Proteins identified in a Saccharomyces cerevisiae whole-cell lysate by TMT SPS-MS3 with ion-trap readout (rows 1–204 of 2252)

A whole-cell protein lysate of baker's yeast was digested, labelled with six-plex tandem mass tags (TMT) and analysed by synchronous precursor selection MS3 (SPS-MS3). In this method several fragment ions of each peptide are isolated together and fragmented again, so that reporter ions are measured with less interference from co-isolated peptides. In these runs the reporter ions were read out in the ion trap rather than the Orbitrap, as part of a comparison of the two analysers. Proteins are ranked by how many spectra matched them.

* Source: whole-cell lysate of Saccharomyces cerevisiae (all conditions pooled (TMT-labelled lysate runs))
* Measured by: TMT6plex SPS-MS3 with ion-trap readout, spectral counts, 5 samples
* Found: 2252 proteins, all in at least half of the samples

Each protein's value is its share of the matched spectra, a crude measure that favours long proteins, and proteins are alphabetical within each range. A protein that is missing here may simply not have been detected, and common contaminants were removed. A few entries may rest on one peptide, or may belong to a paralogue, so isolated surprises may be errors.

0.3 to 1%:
gene,accession,description
ACC1,Q00955,Acetyl-CoA carboxylase
CDC19,P00549,Pyruvate kinase 1
CDC60,P26637,"Leucine--tRNA ligase, cytoplasmic"
CHC1,P22137,Clathrin heavy chain
EFT1,P32324,Elongation factor 2
ENO2,P00925,Enolase 2
FAS1,P07149,Fatty acid synthase subunit beta
FAS2,P19097,Fatty acid synthase subunit alpha
GUS1,P46655,"Glutamate--tRNA ligase, cytoplasmic"
HSC82,P15108,ATP-dependent molecular chaperone HSC82
HSP104,P31539,Heat shock protein 104
HSP60,P19882,"Heat shock protein 60, mitochondrial"
PFK2,P16862,ATP-dependent 6-phosphofructokinase subunit beta
PGK1,P00560,Phosphoglycerate kinase
PMA1,P05030,Plasma membrane ATPase 1
SCP160,P06105,Protein SCP160
SSA1,P10591,Heat shock protein SSA1
SSC1,P0CS90,"Import motor subunit, mitochondrial"
TDH3,P00359,Glyceraldehyde-3-phosphate dehydrogenase 3
TEF1,P02994,Elongation factor 1-alpha
URA2,P07259,Multifunctional protein URA2
VAS1,P07806,"Valine--tRNA ligase, mitochondrial"
VMA1,P17255,V-type proton ATPase catalytic subunit A
YEF3,P16521,Elongation factor 3A

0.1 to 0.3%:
gene name,accession,description
AAT2,P23542,"Aspartate aminotransferase, cytoplasmic"
ABP1,P15891,Actin-binding protein
ACO1,P19414,"Aconitate hydratase, mitochondrial"
ACS2,P52910,Acetyl-coenzyme A synthetase 2
ACT1,P60010,Actin
ADE1,P27616,Phosphoribosylaminoimidazole-succinocarboxamide synthase
ADE13,Q05911,Adenylosuccinate lyase
ADE17,P38009,Bifunctional purine biosynthesis protein ADE17
ADE2,P21264,Phosphoribosylaminoimidazole carboxylase
ADE3,P07245,"C-1-tetrahydrofolate synthase, cytoplasmic"
ADE4,P04046,Amidophosphoribosyltransferase
ADE57,P07244,"Bifunctional purine biosynthetic protein ADE5,7"
ADE6,P38972,Phosphoribosylformylglycinamidine synthase
ADH1,P00330,Alcohol dehydrogenase 1
ADK1,P07170,Adenylate kinase
ALA1,P40825,"Alanine--tRNA ligase, mitochondrial"
ALD6,P54115,"Magnesium-activated aldehyde dehydrogenase, cytosolic"
APE2,P32454,"Aminopeptidase 2, mitochondrial"
ARC1,P46672,tRNA-aminoacylation cofactor ARC1
ARO1,P08566,Pentafunctional AROM polypeptide
ARO2,P28777,Chorismate synthase ARO2
ARO8,P53090,Aromatic/aminoadipate aminotransferase 1
ASC1,P38011,Small ribosomal subunit protein RACK1
ASN1,P49089,Asparagine synthetase [glutamine-hydrolyzing] 1
ATP1,P07251,"ATP synthase subunit alpha, mitochondrial"
ATP2,P00830,"ATP synthase subunit beta, mitochondrial"
BBC1,P47068,Myosin tail region-interacting protein MTI1
BFR1,P38934,Nuclear segregation protein BFR1
BMH2,P34730,Protein BMH2
CAM1,P29547,Elongation factor 1-gamma 1
CCT8,P47079,T-complex protein 1 subunit theta
CDC48,P25694,Cell division control protein 48
CLU1,Q03690,Clustered mitochondria protein 1
COP1,P53622,Coatomer subunit alpha
CRM1,P30822,Exportin-1
CYS4,P32582,Cystathionine beta-synthase
DED1,P06634,ATP-dependent RNA helicase DED1
DPS1,P04802,"Aspartate--tRNA ligase, cytoplasmic"
"DUR1,2",P32528,Urea amidolyase
DYS1,P38791,Deoxyhypusine synthase
EDE1,P34216,EH domain-containing and endocytosis protein 1
EIS1,Q05050,Eisosome protein 1
ERG6,P25087,Sterol 24-C-methyltransferase ERG6
FAA1,P30624,Long-chain-fatty-acid--CoA ligase 1
FBA1,P14540,Fructose-bisphosphate aldolase
FKS1,P38631,"1,3-beta-glucan synthase component FKS1"
FRD1,P32614,Fumarate reductase 1
FRS1,P15624,Phenylalanine--tRNA ligase beta subunit
FRS2,P15625,Phenylalanine--tRNA ligase alpha subunit
FUN12,P39730,Eukaryotic translation initiation factor 5B
GCD11,P32481,Eukaryotic translation initiation factor 2 subunit gamma
GCN1,P33892,eIF-2-alpha kinase activator GCN1
GCV2,P49095,"Glycine dehydrogenase (decarboxylating), mitochondrial"
GDH1,P07262,NADP-specific glutamate dehydrogenase 1
GFA1,P14742,Glutamine--fructose-6-phosphate aminotransferase [isomerizing]
GLN4,P13188,Glutamine--tRNA ligase
GLT1,Q12680,Glutamate synthase [NADH]
GND1,P38720,"6-phosphogluconate dehydrogenase, decarboxylating 1"
GPH1,P06738,Glycogen phosphorylase
GPM1,P00950,Phosphoglycerate mutase 1
GPP1,P41277,Glycerol-1-phosphate phosphohydrolase 1
GRS1,P38088,"Glycine--tRNA ligase 1, mitochondrial"
GUA1,P38625,GMP synthase [glutamine-hydrolyzing]
HIS4,P00815,Histidine biosynthesis trifunctional protein
HOM6,P31116,Homoserine dehydrogenase
HXK2,P04807,Hexokinase-2
ILS1,P09436,"Isoleucine--tRNA ligase, cytoplasmic"
ILV3,P39522,"Dihydroxy-acid dehydratase, mitochondrial"
ILV5,P06168,"Ketol-acid reductoisomerase, mitochondrial"
IPP1,P00817,Inorganic pyrophosphatase
KAP123,P40069,Importin subunit beta-4
KAR2,P16474,Endoplasmic reticulum chaperone BiP
KRS1,P15180,"Lysine--tRNA ligase, cytoplasmic"
LEU1,P07264,3-isopropylmalate dehydratase
LEU4,P06208,2-isopropylmalate synthase
LPD1,P09624,"Dihydrolipoyl dehydrogenase, mitochondrial"
LYS2,P07702,L-2-aminoadipate reductase
LYS9,P38999,"Saccharopine dehydrogenase [NADP(+), L-glutamate-forming]"
MES1,P00958,"Methionine--tRNA ligase, cytoplasmic"
MET6,P05694,5-methyltetrahydropteroyltriglutamate--homocysteine methyltransferase
NCL1,P38205,Multisite-specific tRNA:(cytosine-C(5))-methyltransferase
NEW1,Q08972,[NU+] prion formation protein 1
NUP2,P32499,Nucleoporin NUP2
OLA1,P38219,Obg-like ATPase 1
OYE2,Q03558,NADPH dehydrogenase 2
PAB1,P04147,"Polyadenylate-binding protein, cytoplasmic and nuclear"
PAN1,P32521,Actin cytoskeleton-regulatory complex protein PAN1
PDA1,P16387,"Pyruvate dehydrogenase E1 component subunit alpha, mitochondrial"
PDC1,P06169,Pyruvate decarboxylase isozyme 1
PDI1,P17967,Protein disulfide-isomerase
PDR5,P33302,Pleiotropic ABC efflux transporter of multiple drugs
PFK1,P16861,ATP-dependent 6-phosphofructokinase subunit alpha
PGI1,P12709,Glucose-6-phosphate isomerase
PHO88,P38264,SRP-independent targeting protein 3
POR1,P04840,Non-selective voltage-gated ion channel 1
PRO2,P54885,Gamma-glutamyl phosphate reductase
PSA1,P41940,Mannose-1-phosphate guanyltransferase
PYC2,P32327,Pyruvate carboxylase 2
RNR4,P49723,Ribonucleoside-diphosphate reductase small chain 2
RPB2,P08518,DNA-directed RNA polymerase II subunit RPB2
RPG1,P38249,Eukaryotic translation initiation factor 3 subunit A
RPL10,P41805,Large ribosomal subunit protein uL16
RPL16B,P26785,Large ribosomal subunit protein uL13B
RPL27B/RPL27A,P0C2H7,Large ribosomal subunit protein eL27B
RPL3,P14126,Large ribosomal subunit protein uL3
RPL4A,P10664,Large ribosomal subunit protein uL4A
RPL6B,P05739,Large ribosomal subunit protein eL6B
RPL7A,P05737,Large ribosomal subunit protein uL30A
RPL8A,P17076,Large ribosomal subunit protein eL8A
RPN2,P32565,26S proteasome regulatory subunit RPN2
RPO21,P04050,DNA-directed RNA polymerase II subunit RPB1
RPP0,P05317,Large ribosomal subunit protein uL10
RPS17B/RPS17A,P14127,Small ribosomal subunit protein eS17B
RPS1A,P33442,Small ribosomal subunit protein eS1A
RPS3,P05750,Small ribosomal subunit protein uS3
RPS31,P05759,Ubiquitin-ribosomal protein eS31 fusion protein
RPS9B,P05755,Small ribosomal subunit protein uS4B
RPT1,P33299,26S proteasome regulatory subunit 7 homolog
RRP5,Q05022,rRNA biogenesis protein RRP5
RSP5,P39940,E3 ubiquitin-protein ligase RSP5
RTN1,Q04947,Reticulon-like protein 1
SAC6,P32599,Fimbrin
SAH1,P39954,Adenosylhomocysteinase
SAM1,P10659,S-adenosylmethionine synthase 1
SEC24,P40482,Protein transport protein SEC24
SEC26,P41810,Coatomer subunit beta
SEC27,P41811,Coatomer subunit beta'
SEC31,P38968,Protein transport protein SEC31
SEC53,P07283,Phosphomannomutase
SEC7,P11075,ADP-ribosylation factor guanine nucleotide-exchange factor SEC7
SES1,P07284,"Serine--tRNA ligase, cytoplasmic"
SHM1,P37292,"Serine hydroxymethyltransferase, mitochondrial"
SHM2,P37291,"Serine hydroxymethyltransferase, cytosolic"
SPF1,P39986,Endoplasmic reticulum transmembrane helix translocase
SPT16,P32558,FACT complex subunit SPT16
SPT5,P27692,Transcription elongation factor SPT5
SPT6,P23615,Transcription elongation factor SPT6
SSA2,P10592,Heat shock protein SSA2
SSB1,P11484,Ribosome-associated molecular chaperone SSB1
SSE1,P32589,Heat shock protein homolog SSE1
SSZ1,P38788,Ribosome-associated complex subunit SSZ1
STI1,P15705,Heat shock protein STI1
STM1,P39015,Suppressor protein STM1
SUB2,Q07478,ATP-dependent RNA helicase SUB2
TAL1,P15019,Transaldolase
TCB3,Q03640,Tricalbin-3
TDH1,P00360,Glyceraldehyde-3-phosphate dehydrogenase 1
TEF4,P36008,Elongation factor 1-gamma 2
THR4,P16120,Threonine synthase
THS1,P04801,"Threonine--tRNA ligase, cytoplasmic"
TIF1,P10081,ATP-dependent RNA helicase eIF4A
TIF3,P34167,Eukaryotic translation initiation factor 4B
TIF4631,P39935,Eukaryotic initiation factor 4F subunit p150
TIF5,P38431,Eukaryotic translation initiation factor 5
TKL1,P23254,Transketolase 1
TMA19,P35691,Translationally-controlled tumor protein homolog
TOM70,P07213,Mitochondrial import receptor subunit TOM70
TPI1,P00942,Triosephosphate isomerase
TPS2,P31688,Trehalose-phosphatase
TRP5,P00931,Tryptophan synthase
TSL1,P38427,Trehalose synthase complex regulatory subunit TSL1
TY1B-ER1/TY1B-LR2/TY1B-ML2/…,Q03612,Transposon Ty1-ER1 Gag-Pol polyprotein
TYS1,P36421,"Tyrosine--tRNA ligase, cytoplasmic"
UBA1,P22515,Ubiquitin-activating enzyme E1 1
URA7,P28274,CTP synthase 1
VMA13,P41807,V-type proton ATPase subunit H
VMA2,P16140,V-type proton ATPase subunit B
VPS1,P21576,Vacuolar protein sorting-associated protein 1
VTC2,P43585,Vacuolar transporter chaperone complex subunit 2
VTC3,Q02725,Vacuolar transporter chaperone 3 complex subunit 3
VTC4,P47075,Vacuolar transporter chaperone complex subunit 4
WTM1,Q12363,Transcriptional modulator WTM1
XRN1,P22147,5'-3' exoribonuclease 1
YBR048W,YBR048W,"RPS11B SGDID:S000000252, Chr II from 332829-332873,333385-333810, Verified ORF, ""Protein component of the small (40S) ribosomal subunit"
YBR181C,YBR181C,"RPS6B SGDID:S000000385, Chr II from 592769-592764,592411-591707, reverse complement, Verified ORF, ""Protein component of the small (40S) ribosomal subunit"
YDR341C,Q05506,"Arginine--tRNA ligase, cytoplasmic"
YDR450W,YDR450W,"RPS18A SGDID:S000002858, Chr IV from 1359916-1359962,1360398-1360791, Verified ORF, ""Protein component of the small (40S) ribosomal subunit"
YFR031C-A,YFR031C-A,RPL2A-like protein
YHR203C,YHR203C,"RPS4B SGDID:S000001246, Chr VIII from 505530-505517,505247-504476, reverse complement, Verified ORF, ""Protein component of the small (40S) ribosomal subunit"
YNL247W,P53852,Cysteine--tRNA ligase

Glycolytic and fermentative enzymes (TDH3, ENO2, CDC19, PGK1, PDC1), translation elongation factors (EFT1, YEF3, TEF1) and chaperones (HSC82, SSA1, HSP104, SSE1) sit near the top, as expected for an actively growing yeast culture. Very large multidomain enzymes such as URA2, the fatty acid synthase subunits FAS1 and FAS2, and ACC1 also rank highly, because spectral counts favour long proteins that yield many peptides. Small, highly abundant proteins such as most ribosomal proteins therefore rank lower than their copy numbers would suggest. Values are each protein's share of all matched spectra, not absolute amounts, and the five replicates are technical repeat runs of a single pooled lysate.